# rpl-35A – Large ribosomal subunit protein eL33, Caenorhabditis elegans

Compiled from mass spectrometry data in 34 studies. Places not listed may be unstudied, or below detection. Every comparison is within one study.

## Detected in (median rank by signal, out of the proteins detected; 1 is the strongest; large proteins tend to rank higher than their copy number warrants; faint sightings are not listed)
• gravid adult [rank 5 of 3400 (1 study)]
• whole body [rank 100 of 5100 (9 studies, middle half 93 to 240)]
• gonad [rank 74 of 2500 (1 study)]
• whole animal [rank 140 of 4700 (4 studies, 62 to 620)]
• adult worm [rank 98 of 2100 (1 study)]
• L4 larva [rank 140 of 3800 (2 studies, 130 to 140)]
• larva [rank 140 of 3300 (1 study)]
• intestine [rank 130 of 2100 (1 study)]
• embryo [rank 120 of 1900 (1 study)]
• germline [rank 80 of 720 (1 study)]
• whole organism [rank 210 of 4100 (6 studies, 31 to 820)]
• young adult [rank 310 of 3000 (4 studies, 82 to 580)]
• whole worm [rank 260 of 1400 (1 study)]
• dauer larva [rank 610 of 3100 (1 study)]

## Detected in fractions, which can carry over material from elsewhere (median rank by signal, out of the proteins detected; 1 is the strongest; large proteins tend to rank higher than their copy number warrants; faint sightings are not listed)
• L4 larva, mitochondria [rank 64 of 5900 (1 study)]
• whole animal, insoluble fraction [rank 120 of 3900 (1 study)]
• whole animal, polysomes [rank 130 of 2900 (1 study)]
• whole-animal lysate, insoluble fraction [rank 170 of 2700 (1 study)]
• whole-animal lysate, soluble fraction [rank 250 of 4000 (1 study)]

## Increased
• L3 larvae (exiting dauer) vs dauer larvae [whole daf-2(e1370) mutant Caenorhabditis elegans larvae]: 12x (n=3)
• added Hsp16.2 vs no added chaperone [insoluble fraction of lysate from non-synchronized hsp-17 deletion Caenorhabditis elegans heated at 37 °C]: 2.5x (n=4)

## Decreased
• adult day 10 vs adult day 1 [single whole adult Caenorhabditis elegans worms]: 3.2x (n=10)
• adult day 5 vs adult day 1 [single whole adult Caenorhabditis elegans worms]: 3.1x (n=11)
• day 6 vs day 0, wild type [insoluble protein aggregates from Caenorhabditis elegans]: 1.5x (n=3)
• day 5 vs day 1 of adulthood, wild type [whole adult C. elegans worms]: 2.2x (n=4)
• day 15 vs day 1 of adulthood, wild type [whole adult C. elegans worms]: 3.1x (n=4)
• adult day 12 vs adult day 2, both control RNAi [whole adult Caenorhabditis elegans worms fed E. coli HT115]: 1.9x (n=5)
• metformin (100 mM) vs untreated, in wild-type worms [whole wild-type Caenorhabditis elegans worms grown on E. coli]: 2.2x (n=3)

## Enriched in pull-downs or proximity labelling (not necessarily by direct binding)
• TEBP-1::3xFLAG IP vs untagged N2 IP [anti-FLAG immunoprecipitates from benzonase-treated extracts of Caenorhabditis elegans embryos]: 2.3x (n=4, technical repeats)

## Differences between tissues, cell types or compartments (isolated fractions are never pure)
• gonad vs intestine, single-worm tissue [Caenorhabditis elegans]: 1.6x higher (n=6)